# Cytoplasmic aconitate hydratase (ACO1), Equus caballus

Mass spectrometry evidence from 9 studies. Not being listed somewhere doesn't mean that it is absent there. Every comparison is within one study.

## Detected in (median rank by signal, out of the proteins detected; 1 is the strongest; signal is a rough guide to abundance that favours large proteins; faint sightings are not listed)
• yolk sac fluid; rank 61 of 660 (1 study)
• uterine fluid; rank 79 of 360 (1 study)
• right ventricle; rank 330 of 4600 (1 study)
• right atrium; rank 350 of 3900 (2 studies, 310 to 390)
• left ventricle; rank 360 of 3600 (2 studies, 310 to 420)
• left atrium; rank 380 of 3100 (3 studies, 260 to 480)
• endometrium; rank 360 of 2000 (1 study)
• articular cartilage; rank 580 of 3000 (1 study)
• synovial fluid; rank 440 of 670 (1 study)
• myofibroblasts; rank 1000 of 3200 (1 study)
• deep digital flexor tendon; rank 1600 of 3900 (1 study)
• common digital extensor tendon; rank 1600 of 3800 (1 study)
• superficial digital flexor tendon; rank 2000 of 4600 (1 study)